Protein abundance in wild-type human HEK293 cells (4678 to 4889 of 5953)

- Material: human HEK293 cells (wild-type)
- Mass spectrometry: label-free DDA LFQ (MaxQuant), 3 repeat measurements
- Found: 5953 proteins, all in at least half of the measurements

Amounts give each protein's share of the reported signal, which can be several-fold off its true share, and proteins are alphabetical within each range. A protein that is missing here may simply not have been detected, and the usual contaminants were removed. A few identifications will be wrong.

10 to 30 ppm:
- ABHD16A
- ACAD11
- ADAM17
- AFG2B
- AHNAK2
- AKT1
- ALG12
- ANAPC4
- ANKMY2
- ANKRD54
- ANKZF1
- APOOL
- ARFGAP2
- ARFIP2
- ARHGAP5
- ARRB2
- ATF2
- ATP2C1
- BDH2
- BORCS5
- BRAP
- C1orf174
- C6orf47
- CAVIN1
- CCDC25
- CCDC85C
- CDK6
- CDK7
- CDKN2AIP
- CENPK
- CHUK
- CIAO2A
- CLCN5
- CLGN
- CLK3
- CLU
- CNOT10
- COMMD2
- CPS1
- CTU2
- CYP4X1
- DACH1
- DDX31
- DDX55
- DENND10/DENND10P1
- DERPC
- DGKE
- DIS3L2
- DNAJC16
- DPH1
- DTNBP1
- EDEM3
- EGFR
- ELOVL7
- EPDR1
- ERCC3
- ESRRA
- ESS2
- EXOC6B
- EXOG
- FAM234B
- FAM83G
- FAR2
- FBXO7
- FNBP4
- FRYL
- FYCO1
- GAK
- GMEB2
- GNE
- GNG4
- GPATCH11
- GPC6
- GRIPAP1
- GTF2E1
- HAUS3
- HAUS7
- HGFAC
- HLCS
- INTS2
- IQCB1
- ITFG1
- ITPK1
- KATNB1
- KCMF1
- KIF13B
- KIF18B
- KNL1
- KNSTRN
- LARP1B
- LIMD1
- LSAMP
- MACO1
- MALT1
- MAN1A2
- MAP2K7
- MBOAT2
- MCAM
- MCL1
- MED23
- MED25
- METTL16
- MEX3B
- MGA
- MGST1
- MIGA1
- MIS18A
- MLH1
- MLST8
- MLYCD
- MNAT1
- MORC3
- MRTFA
- MRTFB
- MSH3
- MTRF1L
- MYO19
- NDE1
- NFAT5
- NFIA
- NFKB1
- NISCH
- NOMO1
- NOPCHAP1
- NOTCH1
- ORC5
- OSGEPL1
- PANX1
- PBX2
- PHKB
- PHRF1
- PIEZO1
- PIGO
- PIK3C2A
- PIK3R2
- PLEKHG1
- PLXDC2
- PMF1
- POLD3
- PPP6R2
- PTGR2
- PTPRS
- RALGAPB
- RECQL5
- RFX3
- RGS10
- RHBDD2
- RIPOR1
- RNF181
- RNGTT
- RPAP1
- RPS6KB2
- RPUSD2
- RRAGA/RRAGB
- RRM2B
- SBNO1
- SCRN3
- SELENOH
- SIRT3
- SLAIN2
- SLC12A9
- SLC37A4
- SLC9A6
- SMG9
- SMIM13
- SNAP91
- SNX8
- SPAST
- SPG7
- SPTY2D1
- STARD7
- TAF9B
- TBC1D10A
- TBC1D13
- TBC1D5
- TBCC
- TBK1
- TBP/TBPL2
- TCAF1
- TDP1
- TET1
- THAP11
- TLE1/TLE4
- TM9SF1
- TMEM161A
- TMEM237
- TMEM263
- TMEM50B
- TMOD1
- TNFRSF10D
- TRAF2
- TRAPPC13
- TRAPPC9
- TSC1
- TSPAN13
- TTC33
- UBAC1
- ULK1
- USP8
- WASF1
- WASHC3
- WDR89
- WFS1
- WRAP53
- XPO4
- YPEL5
- ZBTB33
- ZFX/ZFY
- ZFYVE21
- ZNF131
- ZNF444
- ZNHIT2